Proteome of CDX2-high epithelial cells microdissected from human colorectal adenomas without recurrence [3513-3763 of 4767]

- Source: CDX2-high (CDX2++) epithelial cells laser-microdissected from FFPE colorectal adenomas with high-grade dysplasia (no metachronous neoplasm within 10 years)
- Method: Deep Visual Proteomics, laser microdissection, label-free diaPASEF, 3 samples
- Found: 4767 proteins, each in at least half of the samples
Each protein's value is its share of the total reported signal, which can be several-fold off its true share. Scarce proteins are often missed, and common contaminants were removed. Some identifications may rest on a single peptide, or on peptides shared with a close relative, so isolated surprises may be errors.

Rank,Gene,Description,Amount (ppm),Seen in
3513,HLA-F,"HLA class I histocompatibility antigen, alpha chain F",34,2/3
3514,CFAP20,Cilia- and flagella-associated protein 20,34,3/3
3515,ALDH1L1,Cytosolic 10-formyltetrahydrofolate dehydrogenase,34,3/3
3516,NUDT8,Mitochondrial coenzyme A diphosphatase NUDT8,34,3/3
3517,DGKA,Diacylglycerol kinase alpha,34,2/3
3518,MRPL14,Large ribosomal subunit protein uL14m,34,3/3
3519,ASMTL,Probable bifunctional dTTP/UTP pyrophosphatase/methyltransferase protein,34,3/3
3520,ATG3,Ubiquitin-like-conjugating enzyme ATG3,34,3/3
3521,DPF2,Zinc finger protein ubi-d4,34,3/3
3522,DNAJC13,DnaJ homolog subfamily C member 13,34,3/3
3523,HLA-DRA,"HLA class II histocompatibility antigen, DR alpha chain",34,3/3
3524,BIVM-ERCC5,DNA excision repair protein ERCC-5,34,3/3
3525,POLR1F,DNA-directed RNA polymerase I subunit RPA43,33,3/3
3526,SLC4A1,Band 3 anion transport protein,33,3/3
3527,SELENOT,Thioredoxin reductase-like selenoprotein T,33,3/3
3528,ANK3,Ankyrin-3,33,3/3
3529,NDUFAF7,"Protein arginine methyltransferase NDUFAF7, mitochondrial",33,3/3
3530,IKZF3,Zinc finger protein Aiolos,33,2/3
3531,B3GAT3,Galactosylgalactosylxylosylprotein 3-beta-glucuronosyltransferase 3,33,3/3
3532,PDZK1IP1,PDZK1-interacting protein 1,33,3/3
3533,SUDS3,Sin3 histone deacetylase corepressor complex component SDS3,33,2/3
3534,ETV6,Transcription factor ETV6,33,2/3
3535,PPIP5K2,Inositol hexakisphosphate and diphosphoinositol-pentakisphosphate kinase,33,3/3
3536,TP53RK,EKC/KEOPS complex subunit TP53RK,33,3/3
3537,AMDHD2,N-acetylglucosamine-6-phosphate deacetylase,33,2/3
3538,NUFIP2,FMR1-interacting protein NUFIP2,33,3/3
3539,KDM5C,Lysine-specific demethylase 5C,33,3/3
3540,RER1,Protein RER1,33,3/3
3541,STARD3NL,STARD3 N-terminal-like protein,33,3/3
3542,FXR2,RNA-binding protein FXR2,33,3/3
3543,MKKS,Alternative protein MKKS,33,3/3
3544,SULT1A1,Sulfotransferase 1A1,33,2/3
3545,POLR2C,DNA-directed RNA polymerase II subunit RPB3,33,3/3
3546,EIF4G3,Eukaryotic translation initiation factor 4 gamma 3,33,3/3
3547,PITPNM1,Membrane-associated phosphatidylinositol transfer protein 1,33,3/3
3548,ATP6V1C1,V-type proton ATPase subunit C 1,33,3/3
3549,FUT6,4-galactosyl-N-acetylglucosaminide 3-alpha-L-fucosyltransferase FUT6,33,3/3
3550,LCMT1,Leucine carboxyl methyltransferase 1,33,3/3
3551,DUSP3,Dual specificity protein phosphatase 3,33,3/3
3552,MYC,Myc proto-oncogene protein,33,3/3
3553,AP3D1,AP-3 complex subunit delta-1,33,3/3
3554,FKBP8,Peptidyl-prolyl cis-trans isomerase FKBP8,33,3/3
3555,D2HGDH,"D-2-hydroxyglutarate dehydrogenase, mitochondrial",33,3/3
3556,RBM6,RNA-binding protein 6,33,3/3
3557,INTS10,Integrator complex subunit 10,33,3/3
3558,PRPSAP1,Phosphoribosyl pyrophosphate synthase-associated protein 1,33,3/3
3559,HBS1L,HBS1-like protein,33,3/3
3560,COPS8,COP9 signalosome complex subunit 8,33,3/3
3561,ZDHHC5,Palmitoyltransferase ZDHHC5,33,3/3
3562,YTHDC2,3'-5' RNA helicase YTHDC2,33,3/3
3563,SH3BGRL2,SH3 domain-binding glutamic acid-rich-like protein 2,33,3/3
3564,GLTP,Glycolipid transfer protein,33,3/3
3565,SEH1L,Nucleoporin SEH1,33,3/3
3566,EPS15L1,Epidermal growth factor receptor substrate 15-like 1,33,3/3
3567,ERLEC1,Endoplasmic reticulum lectin 1,33,3/3
3568,CHMP5,Charged multivesicular body protein 5,33,3/3
3569,DCAF13,DDB1- and CUL4-associated factor 13,33,3/3
3570,PDE4DIP,Phosphodiesterase 4D interacting protein,33,3/3
3571,WARS2,"Tryptophan--tRNA ligase, mitochondrial",33,3/3
3572,UBA5,Ubiquitin-like modifier-activating enzyme 5,33,3/3
3573,ACYP2,Acylphosphatase-2,33,3/3
3574,CTDP1,RNA polymerase II subunit A C-terminal domain phosphatase,33,3/3
3575,RP2,Protein XRP2,33,3/3
3576,DUT,Deoxyuridine 5'-triphosphate nucleotidohydrolase,33,3/3
3577,TLE2,Transducin-like enhancer protein 2,33,2/3
3578,ARFGEF1,Brefeldin A-inhibited guanine nucleotide-exchange protein 1,33,3/3
3579,KLC2,Kinesin light chain 2,33,3/3
3580,PAPSS1,Bifunctional 3'-phosphoadenosine 5'-phosphosulfate synthase 1,32,3/3
3581,SNTB2,Beta-2-syntrophin,32,2/3
3582,RPS19BP1,Active regulator of SIRT1,32,3/3
3583,RIC8A,Chaperone Ric-8A,32,3/3
3584,ATXN7L3B,Ataxin-7-like protein 3B,32,3/3
3585,RANBP10,Ran-binding protein 10,32,3/3
3586,LAMC2,Laminin subunit gamma-2,32,3/3
3587,IGHV3OR16-9,Immunoglobulin heavy variable 3/OR16-9 (non-functional),32,3/3
3588,CADPS,Calcium dependent secretion activator,32,2/3
3589,PPP5C,Serine/threonine-protein phosphatase 5,32,3/3
3590,FDX1,"Adrenodoxin, mitochondrial",32,2/3
3591,UBE2D1,Ubiquitin-conjugating enzyme E2 D1,32,3/3
3592,ACOX2,Peroxisomal acyl-coenzyme A oxidase 2,32,3/3
3593,NAGA,Alpha-N-acetylgalactosaminidase,32,3/3
3594,QTRT2,Queuine tRNA-ribosyltransferase accessory subunit 2,32,3/3
3595,DYNLL1,"Dynein light chain 1, cytoplasmic",32,3/3
3596,ELOA,,32,3/3
3597,RWDD4,RWD domain-containing protein 4,32,3/3
3598,CAMSAP3,Calmodulin-regulated spectrin-associated protein 3,32,3/3
3599,PRAF2,PRA1 family protein 2,32,3/3
3600,SLC12A9,Solute carrier family 12 member 9,32,3/3
3601,RCOR1,REST corepressor 1,32,3/3
3602,LAMB3,Laminin subunit beta-3,32,3/3
3603,SUMF2,Inactive C-alpha-formylglycine-generating enzyme 2,32,3/3
3604,CERT1,Ceramide transfer protein,32,3/3
3605,LTBP4,Latent-transforming growth factor beta-binding protein 4,32,2/3
3606,LIG1,DNA ligase 1,32,3/3
3607,SLC27A3,long-chain-fatty-acid--CoA ligase,32,3/3
3608,MTX2,Metaxin-2,32,2/3
3609,AKAP8,A-kinase anchor protein 8,32,3/3
3610,ERC1,ELKS/Rab6-interacting/CAST family member 1,32,3/3
3611,CTNNBL1,Beta-catenin-like protein 1,32,3/3
3612,GGT1,Gamma-glutamyltransferase 1,32,2/3
3613,GSTT1,Glutathione S-transferase theta-1,32,2/3
3614,LRRFIP2,Leucine-rich repeat flightless-interacting protein 2,32,3/3
3615,WDR26,WD repeat-containing protein 26,32,3/3
3616,EPDR1,Mammalian ependymin-related protein 1,32,3/3
3617,MSRB2,"Methionine-R-sulfoxide reductase B2, mitochondrial",32,3/3
3618,AHCYL1,S-adenosylhomocysteine hydrolase-like protein 1,32,3/3
3619,RRP15,RRP15-like protein,32,3/3
3620,CAB39L,Calcium-binding protein 39-like,32,3/3
3621,FRMD8,FERM domain-containing protein 8,32,3/3
3622,NUP188,Nucleoporin NUP188,32,3/3
3623,PNPLA6,Patatin-like phospholipase domain-containing protein 6,32,3/3
3624,RAB1B,Ras-related protein Rab-1B,32,3/3
3625,MORF4L2,Mortality factor 4-like protein 2,32,2/3
3626,RBM27,RNA-binding protein 27,32,3/3
3627,BORCS6,BLOC-1-related complex subunit 6,32,2/3
3628,UBXN4,UBX domain-containing protein 4,32,3/3
3629,C1QC,Complement C1q subcomponent subunit C,32,2/3
3630,ACSF2,"Medium-chain acyl-CoA ligase ACSF2, mitochondrial",31,3/3
3631,POGLUT3,Protein O-glucosyltransferase 3,31,3/3
3632,CORO2A,Coronin-2A,31,2/3
3633,ISY1,Pre-mRNA-splicing factor ISY1 homolog,31,3/3
3634,XPNPEP3,Xaa-Pro aminopeptidase 3,31,3/3
3635,PRKACB,cAMP-dependent protein kinase catalytic subunit beta,31,3/3
3636,ST3GAL4,"CMP-N-acetylneuraminate-beta-galactosamide-alpha-2,3-sialyltransferase 4",31,3/3
3637,CDC123,Translation initiation factor eIF2 assembly protein,31,3/3
3638,SCAF4,SR-related and CTD-associated factor 4,31,3/3
3639,ELANE,Neutrophil elastase,31,3/3
3640,LRRC40,Leucine-rich repeat-containing protein 40,31,3/3
3641,ENAH,Protein enabled homolog,31,3/3
3642,LZIC,Protein LZIC,31,3/3
3643,KIAA1671,Uncharacterized protein KIAA1671,31,3/3
3644,DDX20,Probable ATP-dependent RNA helicase DDX20,31,3/3
3645,GUK1,Guanylate kinase,31,3/3
3646,FMO5,Flavin-containing monooxygenase 5,31,3/3
3647,CTH,Cystathionine gamma-lyase,31,3/3
3648,CSTF1,Cleavage stimulation factor subunit 1,31,3/3
3649,COA7,Cytochrome c oxidase assembly factor 7,31,3/3
3650,NLE1,Notchless protein homolog 1,31,3/3
3651,MAPK10,Stress-activated protein kinase JNK,31,3/3
3652,HACL1,2-hydroxyacyl-CoA lyase 1,31,2/3
3653,NOL10,Nucleolar protein 10,31,2/3
3654,ALG2,"Alpha-1,3/1,6-mannosyltransferase ALG2",31,3/3
3655,WNK4,Serine/threonine-protein kinase WNK4,31,3/3
3656,COG2,Conserved oligomeric Golgi complex subunit 2,31,3/3
3657,PPWD1,Peptidylprolyl isomerase domain and WD repeat-containing protein 1,31,3/3
3658,KNOP1,Lysine-rich nucleolar protein 1,31,3/3
3659,LEFTY1,Left-right determination factor 1,31,3/3
3660,BAG1,BAG family molecular chaperone regulator 1,31,3/3
3661,GGA1,ADP-ribosylation factor-binding protein GGA1,31,3/3
3662,GPAT3,Glycerol-3-phosphate acyltransferase 3,31,3/3
3663,STOM,Stomatin,31,3/3
3664,CDC16,Cell division cycle protein 16 homolog,31,3/3
3665,A0A087WZ62,Mannosyltransferase,31,3/3
3666,PLCD1,"1-phosphatidylinositol 4,5-bisphosphate phosphodiesterase delta-1",31,2/3
3667,RASA1,Ras GTPase-activating protein 1,31,3/3
3668,GNPDA2,Glucosamine-6-phosphate deaminase 2,31,3/3
3669,PCP4,Calmodulin regulator protein PCP4,31,2/3
3670,SETMAR,Histone-lysine N-methyltransferase SETMAR,31,3/3
3671,ACTR10,Actin-related protein 10,31,3/3
3672,NDC1,Nucleoporin NDC1,31,3/3
3673,TAMM41,"Phosphatidate cytidylyltransferase, mitochondrial",31,3/3
3674,ERN2,Serine/threonine-protein kinase/endoribonuclease IRE2,31,3/3
3675,CUL2,Cullin-2,31,3/3
3676,FUCA2,Plasma alpha-L-fucosidase,31,3/3
3677,TMEM179B,Transmembrane protein 179B,31,3/3
3678,RDH11,Retinol dehydrogenase 11,31,3/3
3679,TTC13,Tetratricopeptide repeat protein 13,31,3/3
3680,CDKAL1,Threonylcarbamoyladenosine tRNA methylthiotransferase,31,2/3
3681,AP3M1,AP-3 complex subunit mu-1,31,3/3
3682,NXF1,Nuclear RNA export factor 1,31,3/3
3683,SRP54,Signal recognition particle subunit SRP54,31,3/3
3684,MED23,Mediator of RNA polymerase II transcription subunit 23,31,3/3
3685,TLE3,,31,3/3
3686,DEPTOR,DEP domain-containing mTOR-interacting protein,31,3/3
3687,CHCHD6,MICOS complex subunit MIC25,31,2/3
3688,SORBS3,Vinexin,31,2/3
3689,BCR,Breakpoint cluster region protein,30,3/3
3690,RNF14,E3 ubiquitin-protein ligase RNF14,30,3/3
3691,ATL2,Atlastin-2,30,3/3
3692,FRYL,Protein furry homolog-like,30,3/3
3693,TBXAS1,Thromboxane-A synthase,30,3/3
3694,MRPS21,Small ribosomal subunit protein bS21m,30,3/3
3695,STEAP4,Metalloreductase STEAP4,30,3/3
3696,SORT1,Sortilin,30,3/3
3697,PLD3,5'-3' exonuclease PLD3,30,2/3
3698,STBD1,Starch-binding domain-containing protein 1,30,3/3
3699,PLOD2,"Procollagen-lysine,2-oxoglutarate 5-dioxygenase 2",30,3/3
3700,DDR1,Epithelial discoidin domain-containing receptor 1,30,3/3
3701,ITGB6,Integrin beta,30,3/3
3702,PRKRA,Interferon-inducible double-stranded RNA-dependent protein kinase activator A,30,3/3
3703,MLXIP,MLX-interacting protein,30,3/3
3704,DOCK11,Dedicator of cytokinesis 11,30,3/3
3705,SNX7,Sorting nexin-7,30,3/3
3706,SNX4,Sorting nexin-4,30,3/3
3707,STRN4,Striatin-4,30,3/3
3708,CEACAM1,Cell adhesion molecule CEACAM1,30,3/3
3709,GAL3ST2,Galactose-3-O-sulfotransferase 2,30,3/3
3710,MALSU1,Mitochondrial assembly of ribosomal large subunit protein 1,30,3/3
3711,TXLNA,Alpha-taxilin,30,3/3
3712,ARMC1,Armadillo repeat-containing protein 1,30,3/3
3713,REPIN1,DNA-binding protein REPIN1,30,3/3
3714,HSD17B7,3-keto-steroid reductase/17-beta-hydroxysteroid dehydrogenase 7,30,3/3
3715,MED1,Mediator of RNA polymerase II transcription subunit 1,30,3/3
3716,DUS4L,tRNA-dihydrouridine(20a/20b) synthase [NAD(P)+]-like,30,3/3
3717,LSM14A,Protein LSM14 homolog A,30,3/3
3718,P4HTM,Transmembrane prolyl 4-hydroxylase,30,3/3
3719,NUBPL,Iron-sulfur cluster transfer protein NUBPL,30,3/3
3720,CP,Ceruloplasmin,30,3/3
3721,S100A16,Protein S100-A16,30,3/3
3722,UMAD1,UBAP1-MVB12-associated (UMA)-domain containing protein 1,30,3/3
3723,SBNO1,Protein strawberry notch homolog 1,30,3/3
3724,BTD,Biotinidase,30,3/3
3725,BIRC6,Dual E2 ubiquitin-conjugating enzyme/E3 ubiquitin-protein ligase BIRC6,30,3/3
3726,MAPKAP1,Target of rapamycin complex 2 subunit MAPKAP1,30,3/3
3727,COA6,Cytochrome c oxidase assembly factor 6 homolog,30,3/3
3728,CNNM4,Metal transporter CNNM4,30,3/3
3729,ARHGEF18,Rho guanine nucleotide exchange factor 18,30,3/3
3730,CIAO2B,Cytosolic iron-sulfur assembly component 2B,30,3/3
3731,SNF8,Vacuolar-sorting protein SNF8,30,3/3
3732,SGTA,Small glutamine-rich tetratricopeptide repeat-containing protein alpha,30,2/3
3733,DNAJA2,DnaJ homolog subfamily A member 2,30,3/3
3734,B4GALT4,"Beta-1,4-galactosyltransferase 4",30,3/3
3735,TTC9C,Tetratricopeptide repeat protein 9C,30,3/3
3736,DCP1A,mRNA-decapping enzyme 1A,30,3/3
3737,EXOC7,Exocyst complex component 7,30,3/3
3738,ZDHHC13,Palmitoyltransferase ZDHHC13,30,3/3
3739,CARNMT1,Carnosine N-methyltransferase,30,3/3
3740,TRIQK,Triple QxxK/R motif-containing protein,30,3/3
3741,MINPP1,Multiple inositol polyphosphate phosphatase 1,30,3/3
3742,GUF1,"Translation factor GUF1, mitochondrial",30,3/3
3743,TIMMDC1,"Complex I assembly factor TIMMDC1, mitochondrial",30,3/3
3744,TANK,TRAF family member-associated NF-kappa-B activator,30,2/3
3745,STK4,Serine/threonine-protein kinase 4,30,3/3
3746,CLU,Clusterin,30,3/3
3747,HOOK2,Protein Hook homolog 2,30,3/3
3748,SIRT2,NAD-dependent protein deacetylase sirtuin-2,30,3/3
3749,SSU72,RNA polymerase II subunit A C-terminal domain phosphatase SSU72,30,3/3
3750,MTM1,Myotubularin,30,3/3
3751,POP7,Ribonuclease P protein subunit p20,29,3/3
3752,HDGFL2,Hepatoma-derived growth factor-related protein 2,29,3/3
3753,NEDD1,Protein NEDD1,29,3/3
3754,GPT2,Alanine aminotransferase 2,29,2/3
3755,CNOT6L,CCR4-NOT transcription complex subunit 6-like,29,3/3
3756,SKIC8,Superkiller complex protein 8,29,3/3
3757,DENND4C,DENN domain-containing protein 4C,29,3/3
3758,CUL5,Cullin-5,29,3/3
3759,BRD4,Bromodomain-containing protein 4,29,3/3
3760,PIGU,GPI-anchor transamidase component PIGU,29,3/3
3761,ITPR2,"Inositol 1,4,5-trisphosphate-gated calcium channel ITPR2",29,2/3
3762,CHTF18,Chromosome transmission fidelity protein 18 homolog,29,3/3
3763,BRD3,Bromodomain-containing protein 3,29,3/3